# Drosophila melanogaster Cyp12e1, Probable cytochrome P450 12e1, mitochondrial

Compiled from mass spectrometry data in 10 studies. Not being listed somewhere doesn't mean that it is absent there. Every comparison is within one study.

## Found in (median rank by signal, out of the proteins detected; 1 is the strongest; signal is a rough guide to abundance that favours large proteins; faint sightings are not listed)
trachea: #280 of 700 (1 study)
midgut: #970 of 1900 (2 studies, 730 to 1200)
head: #1800 of 5300 (3 studies, 1300 to 2900)
flight muscle: #1500 of 2200 (1 study)
prepupa: #3000 of 6900 (1 study)
larva: #2600 of 5100 (2 studies, 2000 to 3200)

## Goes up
POLγ exonuclease-deficient mtDNA mutator vs tamas wild-type control [fat body of third instar Drosophila melanogaster larvae]: 2.2x (n=4)
P. entomophila infection (6 h) vs uninfected [dissected guts of adult male Drosophila melanogaster]: 1.6x (n=5)
P. entomophila infection (16 h) vs uninfected [dissected guts of adult female Drosophila melanogaster]: 2.3x (n=5)
POLγ exonuclease-deficient mtDNA mutator vs tamas wild-type control [whole third instar Drosophila melanogaster larvae]: 2.8x (n=4)
Fl(2)d knockdown vs lacZ control knockdown [Drosophila S2R+ cells]: quantified only in Fl(2)d knockdown (n=4)